Homo sapiens UPF0711 protein C18orf21 (C18orf21) [Q32NC0]

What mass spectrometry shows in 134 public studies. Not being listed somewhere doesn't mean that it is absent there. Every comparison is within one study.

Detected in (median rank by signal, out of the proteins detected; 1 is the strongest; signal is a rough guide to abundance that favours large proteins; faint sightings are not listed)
KCNR cells	#2100 of 8700 (1 study)
B cells	#2400 of 4900 (2 studies, 130 to 4700)
BLM cells	#3500 of 7700 (1 study)
Mast97 cells	#3700 of 8700 (1 study)
MAST109 cells	#3700 of 8700 (1 study)
THP-1 macrophages	#3500 of 7100 (1 study)
THP-1 macrophages (Homo sapiens with Vaccinia virus)	#3600 of 7200 (1 study)
iPSC-derived cardiomyocytes	#4500 of 11000 (1 study)
mesenchymal stem cells	#3700 of 7200 (2 studies, 2700 to 4600)
ovarian clear cell carcinoma cells	#3500 of 6100 (1 study)
A549 cells (Homo sapiens with Influenza A virus)	#4200 of 8600 (1 study)
A549 cells	#4200 of 8000 (5 studies, 3600 to 6600)
embryonic stem cells	#4300 of 8100 (4 studies, 3100 to 6100)
SK-MEL-2 cells	#4300 of 8000 (1 study)
embryoid bodies	#4700 of 9500 (1 study)
K029A cells	#3900 of 6600 (1 study)
LNCaP AI cells	#4000 of 6700 (1 study)
IMR-90 cells	#4200 of 7500 (1 study)
MD55A3 cells	#4200 of 7700 (1 study)
A549-hACE2 cells (Homo sapiens with Severe acute respiratory syndrome coronavirus 2)	#4000 of 6700 (1 study)
HCT116 cells	#4600 of 8400 (4 studies, 4300 to 5100)
SUM159PT cells	#4000 of 6400 (2 studies, 3800 to 4100)
OV231 cells	#4200 of 7200 (1 study)
kidney tubular epithelial cells	#4800 of 9200 (1 study)
K562 cells	#4300 of 7500 (5 studies, 3700 to 5200)
Merkel cell carcinoma xenograft tumor (Homo sapiens with Mus musculus)	#5200 of 11000 (1 study)
A549-hACE2 cells	#4100 of 6700 (1 study)
MM.1S cells	#4600 of 8300 (1 study)
RKO cells	#4300 of 7100 (2 studies, 4000 to 4700)
OV81.2 cells	#4400 of 7200 (1 study)
SH-SY5Y cells	#5000 of 9400 (5 studies, 3600 to 6300)
NCI-H929 cells	#4800 of 8500 (1 study)
MIA PaCa-2 cells	#4800 of 8600 (1 study)
A375 cells	#5000 of 9000 (1 study)
induced pluripotent stem cells	#4700 of 7700 (6 studies, 3600 to 5300)
CD4+ T cells	#4600 of 7700 (1 study)
HAP1 cells	#4500 of 7100 (3 studies, 4200 to 6200)
A431 cells	#4800 of 8000 (2 studies, 4400 to 5200)
T-ALL cells	#4700 of 7500 (1 study)
NCI-H1975 cells	#4800 of 7900 (1 study)
HEK293 cells	#4800 of 7900 (6 studies, 3500 to 5900)
fibroblasts (Homo sapiens with Human betaherpesvirus 5)	#4500 of 6900 (1 study)
SK-MEL-147 cells	#4900 of 8000 (1 study)
ARPE-19 cells	#5000 of 8300 (1 study)
GP2d cells	#4500 of 6700 (1 study)
Jurkat cells	#5000 of 8300 (2 studies, 4200 to 5800)
THP-1 cells	#4400 of 6400 (3 studies, 3600 to 4600)
LPS141 cells	#5000 of 8200 (1 study)
MCF7 and T47D cells	#4800 of 7400 (1 study)
foreskin fibroblasts	#5200 of 8800 (1 study)
prostate cancer cells	#5100 of 8400 (2 studies, 4000 to 6100)
A549-ACE2 cells	#4400 of 6300 (1 study)
LM2 cells	#4800 of 7400 (1 study)
293T cells (Homo sapiens with Severe acute respiratory syndrome coronavirus 2)	#4900 of 7600 (1 study)
SEM cells	#5100 of 8100 (1 study)
HFFF-TERT fibroblasts (Homo sapiens with human cytomegalovirus)	#4900 of 7300 (1 study)
cancer cell lines	#4900 of 7300 (1 study)
MCF-7 cells	#5100 of 8000 (6 studies, 3600 to 5700)
lymphoma cell lines	#5500 of 9100 (1 study)
U2OS cells	#4900 of 7400 (3 studies, 2500 to 5000)
NCI-H2030 cells	#5100 of 7900 (1 study)
trophectoderm-like cells	#5300 of 8600 (1 study)
BT-549 cells	#5000 of 7500 (1 study)
LS180 cells	#6000 of 11000 (1 study)
HepG2 cells	#4900 of 7300 (1 study)
Huh7 cells	#5000 of 7500 (4 studies, 4600 to 7200)
293T cells	#5100 of 7600 (1 study)
fibroblasts	#5100 of 7600 (1 study)
HEK293T cells	#5500 of 8600 (5 studies, 2100 to 6200)
OCI-Ly1 cells	#5300 of 7900 (1 study)
PANC-1 cells	#5500 of 8600 (1 study)
Huh7 cells (Homo sapiens with Severe acute respiratory syndrome coronavirus 2)	#5200 of 7600 (1 study)
NALM-6 cells	#5400 of 8100 (1 study)
BT-20 cells	#5400 of 8100 (1 study)
RC-K8 cells	#5400 of 7800 (1 study)
JJN-3 cells	#5600 of 8400 (1 study)
DLD-1 cells	#5900 of 9300 (2 studies, 5700 to 6000)
PSN1 cells	#5800 of 8900 (1 study)
HT-1080 cells	#5800 of 8900 (1 study)
MV4-11 cells	#5700 of 8400 (2 studies, 5000 to 6300)
SNU-C5 cells (Homo sapiens with Escherichia coli)	#6000 of 9100 (1 study)
MDA-MB-468 cells	#6500 of 11000 (1 study)
SW480 cells	#5800 of 8500 (1 study)
SK-MEL-28 cells	#6600 of 11000 (1 study)
OVCAR-3 cells	#5900 of 8700 (2 studies, 5000 to 6900)
T-REx-293 cells	#6200 of 8900 (1 study)
D283 Med cells	#6400 of 9600 (1 study)

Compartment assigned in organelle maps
nucleus	U2OS cells, NCI-H1975 cells, NCI-H727 cells, Flp-In 293 cells
high-density nucleosol, including ribosome	HCC827 cells, MCF7 cells, NCI-H322 cells

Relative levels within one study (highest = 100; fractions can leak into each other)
HCC1569 cells 100, HCC1187 cells 80, BT-549 cells 79, MCF7 cells 69, down to HCC1937 cells 51
BLM cells 100, SK-MEL-2 cells 68, A431 cells 61, Jurkat cells 60, down to NCI-H2030 cells 39

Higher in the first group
human HCT-116 colon cancer cells | CB093 (24 h) vs DMSO | 2-fold (n=4)
human HEK293T cells | HBO1 overexpression vs empty vector | quantified only in HBO1 overexpression (n=3)
human HFFF-TERT fibroblasts | MG132 (from 2 h after infection) vs no MG132, in vaccinia virus infection at 12 h | 1.5-fold (n=3)
human induced pluripotent stem cells 201B7 vs human dermal fibroblasts HDF1388 in culture | iPSC 201B7 vs parental dermal fibroblasts | 2.6-fold (n=3)
human induced pluripotent stem cells differentiated into keratinocytes in culture | passage 0 vs day 17 of differentiation | 2.1-fold (n=5)
human LNCaP prostate cancer cells vs human RWPE-1 benign prostate epithelial cells | LNCaP prostate cancer cells vs benign RWPE-1 cells, both in MEM | 1.9-fold (n=3)
human induced pluripotent stem cell-derived retinal pigment epithelium monolayers | 48 h after enzymatic dissociation vs undissociated monolayer | 1.3-fold (n=3)
human THP-1 cells | Semliki Forest virus infection vs mock | 3.3-fold (n=4)

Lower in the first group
human A549-ACE2 cells | DZNep vs vehicle, mock-infected | quantified only in mock vehicle (n=4)
human ASC/TERT1 adipose-derived mesenchymal stem cells carrying an empty vector | osteogenic induction for 14 days vs growth medium (day 0), mock control cells | 2.5-fold (n=3)
human HEK293 cells | COX6B1 knockout vs wild type | quantified only in Wild type (n=3)
human HEK293 wild-type cells | hypoxia (1% O2, 1 week) vs normoxia (21% O2) | 1.9-fold (n=3)
human HEK293T cells | chronic heat stress 39 °C for 4 days vs 37 °C, wild type | 1.9-fold (n=3)
human HEK293T cells | chronic heat stress 39 °C for 1 day vs 37 °C, Hsp90α knockout | 1.9-fold (n=3)
human HEK293T cells | chronic heat stress 39 °C for 4 days vs 37 °C, Hsp90α knockout | 2.8-fold (n=3)
human HEK293T cells | chronic heat stress 39 °C for 4 days vs 37 °C, Hsp90β knockout | 1.7-fold (n=3)
human HMC3 microglial cells | Torin2 (24 h) vs DMSO | 1.5-fold (n=3)
induced hepatocytes differentiated from human iPSCs in culture vs human induced pluripotent stem cells | induced hepatocytes vs iPSCs, both control | 3-fold (n=5)
human hiPSC-derived Ngn2-induced neurons vs human hiPSCs | Ngn2-induced neurons (18 days) vs hiPSCs | 6.7-fold (n=2)
human iPSC-derived cells carrying doxycycline-inducible NGN2, cultured feeder-free | day 7 of neuronal induction vs undifferentiated iPSCs | 1.6-fold (n=3)
human iPSC-derived cells carrying doxycycline-inducible NGN2, cultured feeder-free | day 14 of neuronal induction vs undifferentiated iPSCs | 1.6-fold (n=3)
human induced pluripotent stem cells differentiated into keratinocytes in culture | day 17 of differentiation vs day 0 | 2.8-fold (n=5)
human jejunal enteroids derived from adult stem cells | basal-out suspension culture vs Matrigel culture, both in differentiation medium for 6 days | 4.4-fold (n=4)
human MCF7 breast cancer cells | long-term estrogen-deprived (LTED) cells in their own estrogen-free medium vs parental cells in normal medium | 1.8-fold (n=3)
human MDA-MB-231 breast cancer cells | palbociclib (7 days) vs DMSO, in serum-containing medium | 1.6-fold (n=2)
human MDA-MB-231 breast cancer cells | palbociclib (7 days) vs DMSO, serum-free medium for the last 24 h | 1.6-fold (n=3)
human PANC-1 pancreatic cancer cells | RMC-7977 (168 h) vs DMSO | 1.5-fold (n=3)
human PaTu-8902 pancreatic cancer cells | 5 uM brequinar (24 h) vs DMSO | 1.6-fold (n=3)
human PaTu-8902 pancreatic cancer cells | 500 nM brequinar (7 days) vs DMSO | 1.7-fold (n=3)
human PaTu-8902 pancreatic cancer cells | 5 uM brequinar (7 days) vs DMSO | 1.9-fold (n=3)
human PaTu-8988T pancreatic cancer cells | 5 uM brequinar (24 h) vs DMSO | 1.4-fold (n=3)
human PC3 prostate cancer cells vs human RWPE-1 benign prostate epithelial cells | PC3 prostate cancer cells vs benign RWPE-1 cells, both in MEM | quantified only in RWPE-1 MEM (n=3)
human ReNcell neural stem cells differentiated into neurons | day 8 vs day 0 of neuronal induction, 2D culture | 1.8-fold (n=2)
human ReNcell neural stem cells differentiated into neurons | day 18 vs day 0 of neuronal induction, 2D culture | 1.7-fold (n=2)
human ReNcell neural stem cells differentiated into neurons | day 3 vs day 0 of neuronal induction, 3D culture | 1.5-fold (n=2)
human ReNcell neural stem cells differentiated into neurons | day 18 vs day 0 of neuronal induction, 3D culture | 1.4-fold (n=2)

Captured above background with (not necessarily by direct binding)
anti-p62 immunoprecipitates from human A549 cells vs IgG control immunoprecipitates from human A549 cells | p62 pull-down vs IgG control, untreated cells | 9.5-fold (n=4)
GFP-nanobody pull-downs from human endothelial cells expressing mEGFP-tagged proteins | mEGFP-STXBP5 VAMP-like domain pull-down vs mEGFP alone | quantified only in VLD pull-down (n=3)
Strep-Tactin pull-downs from human HEK293T cell lysate | H1.2 pull-down vs empty beads | quantified only in H1.2 (n=3)
streptavidin pull-downs of biotinylated proteins from human RKO cells expressing TurboID-TRIM52 vs streptavidin pull-downs of biotinylated proteins from human RKO cells expressing TurboID-EGFP | TurboID-TRIM52 pull-down vs TurboID-EGFP pull-down, both untreated | quantified only in TRIM52 untreated (n=3)
streptavidin pull-downs from human U2OS Flp-In T-REx cells expressing TurboID fusions, induced with tetracycline for 24 h | TurboID-TAp53β pull-down vs TurboID alone | quantified only in TAp53β (n=3)

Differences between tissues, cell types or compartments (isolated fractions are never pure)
Homo sapiens CD4+ T cells | nucleus vs cytosol, resting cells | 6.2-fold higher (n=3)
Homo sapiens foreskin fibroblasts | nuclear vs cytoplasmic fraction, mock-infected | quantified only in Nucleus mock (n=3)
Homo sapiens | hiPS cells vs HEK293 cells, both carrying inducible KRAB-dCas9 | 4.4-fold lower (n=3)

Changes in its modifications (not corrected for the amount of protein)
K178 acetylation (Q32NC0): human HAP1 cells | HDAC3 knockout with catalytically inactive HDAC3 vs wild type | 1.6-fold higher (n=3)
S152 phosphorylation (Q32NC0): human pancreatic ductal adenocarcinoma cells | copanlisib plus subasumstat (24 h) vs vehicle control (24 h) | 2.3-fold lower (n=3)
S152 phosphorylation (Q32NC0): human pluripotent stem cells differentiating into cerebral organoids | 4 days vs 0 min of differentiation | 1.5-fold lower (n=4)
S152 phosphorylation (Q32NC0): human pluripotent stem cells differentiating into cerebral organoids | 8 days vs 0 min of differentiation | 1.6-fold lower (n=4)
S152 phosphorylation (Q32NC0): human SW-480 colorectal adenocarcinoma cells | LB-100 (4 µM, 12 h) vs untreated | 3.3-fold higher (n=4)
T139 phosphorylation (Q32NC0): human BL-2 Burkitt lymphoma cells | 30 min anti-IgM stimulation vs unstimulated, both with DMSO solvent | 4.4-fold lower (n=2)
T139 phosphorylation (Q32NC0): human SW-480 colorectal adenocarcinoma cells | LB-100 (4 µM, 12 h) vs untreated | 2.7-fold higher (n=4)